D-Alanine

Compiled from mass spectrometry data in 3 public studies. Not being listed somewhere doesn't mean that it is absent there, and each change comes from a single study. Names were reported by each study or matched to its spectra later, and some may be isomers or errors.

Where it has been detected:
- urine (Homo sapiens)	1 study
- saliva (Homo sapiens)	1 study
- lymphoblastoid cell lines (Homo sapiens)	1 study
- neural progenitor cells (Homo sapiens)	1 study